== Staphylococcus aureus Aconitate hydratase (SAOUHSC_01347) ==

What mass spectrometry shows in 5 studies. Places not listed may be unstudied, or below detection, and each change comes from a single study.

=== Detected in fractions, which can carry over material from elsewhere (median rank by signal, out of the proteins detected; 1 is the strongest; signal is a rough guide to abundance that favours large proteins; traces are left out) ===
* cultured cells, cell surface | no. 170 of 750 (1 study)

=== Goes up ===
* ciprofloxacin-resistant Staphylococcus aureus (strain NCTC 8325 background) | A549 cell infection environment vs TSB medium | 3.7x (n=3)
* Staphylococcus aureus USA300 JE2 strains grown in Mueller-Hinton broth | monensin-resistant mutant 1 vs susceptible parent strain | 1.4x (n=2)
* Staphylococcus aureus USA300 JE2 strains grown in Mueller-Hinton broth | monensin-resistant mutant 2 vs susceptible parent strain | 1.6x (n=2)
* Staphylococcus aureus USA300 JE2 strains grown in Mueller-Hinton broth | monensin-resistant mutant 4 vs susceptible parent strain | 1.4x (n=2)

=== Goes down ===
* Staphylococcus aureus NCTC 8325 cultures in exponential growth phase | 3.13 µM I16 vs DMSO, exponential phase | 1.8x (n=3)
* Staphylococcus aureus NCTC 8325 cultures in stationary growth phase | 3.13 µM I16 vs DMSO, stationary phase | 2.3x (n=3)
* Staphylococcus aureus NCTC 8325 bacteria adhered to 3D-printed Ti-6Al-4V ELI surfaces for 8 h | TiO2 nanotube surface vs plain 3D-printed titanium surface | 2.4x (n=3)